Title: Lysyl oxidase homolog 4 (Loxl4) in Mus musculus

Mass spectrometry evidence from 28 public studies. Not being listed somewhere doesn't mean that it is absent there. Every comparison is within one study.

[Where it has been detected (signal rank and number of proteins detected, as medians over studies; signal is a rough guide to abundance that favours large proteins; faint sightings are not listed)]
ear dermis | no. 280 of 2000 (1 study)
nucleus pulposus | no. 480 of 4300 (1 study)
hepatoma cells | no. 880 of 8600 (1 study)
EpH4 cells | no. 460 of 1800 (1 study)
cochlea | no. 720 of 1500 (1 study)
colon epithelial cells | no. 2600 of 4700 (1 study)
Hepa 1-6 cells | no. 4200 of 7800 (1 study)
mIMCD3 cells | no. 3500 of 5500 (1 study)
embryonic fibroblasts | no. 4700 of 8000 (6 studies, 3600 to 6100)

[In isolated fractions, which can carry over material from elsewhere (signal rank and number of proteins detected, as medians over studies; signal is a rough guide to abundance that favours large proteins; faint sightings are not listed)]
MC3T3-E1 osteoblasts, extracellular vesicles | no. 44 of 650 (1 study)
4T1 cells, microvesicles | no. 58 of 460 (1 study)
pancreatic ductal adenocarcinoma cells, integrin adhesion complexes | no. 58 of 420 (1 study)
dermal microvascular endothelial cells, extracellular vesicles | no. 200 of 3300 (1 study)
SCLC cells, extracellular vesicles | no. 320 of 2300 (1 study)
K7M2 cells, extracellular vesicles | no. 200 of 700 (1 study)

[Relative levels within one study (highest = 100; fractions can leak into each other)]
fractions of 4T1 cells: small extracellular vesicles 100, motile vesicles 59, large extracellular vesicles 21, 2800 g pellet 18, down to blebbisomes 17

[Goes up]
Compound 27 Elovl1 inhibitor (5 days) vs vehicle [cytoplasmic fraction of bone marrow cells from INR leukemic mice co-cultured with bone marrow endothelial cells]: 1.8-fold (n=3)
neonatal vs normal-hearing adult [cochleae of male BALB/c mice vs cochleae of adult male BALB/c mice]: quantified only in Neonate (n=3)
Clpp knockout plus Lonp1 knockdown vs control [immortalized mouse embryonic fibroblasts]: quantified only in CLPP KO + LONP1 KD (n=3)
CGI-58 ASO vs control ASO, both on CDAHFD [liver of mice fed a choline-deficient, L-amino acid-defined, high-fat diet]: 1.6-fold (n=6)
osmotic stress (sucrose 450 mosm/L, 24 h) vs control medium, both mock transfected [mouse embryonic fibroblast (MEF) cells]: quantified only in mock osmotic (n=5)
osmotic stress (sucrose 450 mosm/L, 24 h) vs control medium, both Bpgm knockdown [mouse embryonic fibroblast (MEF) cells]: 2.8-fold (n=5)

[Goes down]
oxaliplatin (50 uM, 48 h) vs vehicle [cultured dorsal root ganglion explants of adult wild-type mice]: 1.9-fold (n=4)
day 3 vs day 0 of reprogramming, CYLD-deficient [mouse embryonic fibroblasts and early iPSC colonies during reprogramming with Yamanaka factors]: 2.6-fold (n=3)
200 nM halofuginone (5 h) vs untreated, in eIF2α A/A cells [mouse embryonic fibroblasts with non-phosphorylatable eIF2α (S51A, A/A)]: 1.6-fold (n=2)
hepatocyte Tsc1 knockout with RagA GTP vs wild type [livers of adult female mice after 24 h fasting]: 1.3-fold (n=4)
BB94 vs DMSO [conditioned medium of cultured pancreatic cancer cells derived from KPCP mouse tumors]: 1.8-fold (n=3)

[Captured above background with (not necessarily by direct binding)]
PROX1 pull-down vs IgG control [chromatin immunoprecipitates from formaldehyde-crosslinked liver of C57BL/6N mice]: 2.5-fold (n=4)

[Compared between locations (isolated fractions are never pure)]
MoVes vs large EVs [extracellular vesicles from mouse 4T1 breast cancer cells]: 2.5-fold higher (n=3)
kidney vs liver, ZT7 [Mus musculus nuclear extract]: 5.6-fold lower (n=3)